**rfc4 (Replication factor C subunit 4), Danio rerio**

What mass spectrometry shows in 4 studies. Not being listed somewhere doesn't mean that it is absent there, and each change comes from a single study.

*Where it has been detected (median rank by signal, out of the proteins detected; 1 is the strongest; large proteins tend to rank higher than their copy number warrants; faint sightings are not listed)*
* sperm [no. 1200 of 4700 (1 study)]
* PAC2 cells [no. 2100 of 6400 (1 study)]
* larva [no. 2200 of 6000 (1 study)]
* larval trunk [no. 3100 of 5700 (1 study)]

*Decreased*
* day 14 (stationary phase) vs day 8 (exponential phase) [zebrafish PAC2 embryonic cell line cultured cells]: 1.8× (n=4)
* day 28 (late stationary phase) vs day 4 (early exponential phase) [zebrafish PAC2 embryonic cell line cultured cells]: 3.2× (n=3)
* day 18 (early stationary phase) vs day 7 (mid-exponential phase) [zebrafish PAC2 embryonic cell line cultured cells]: 3.3× (n=3)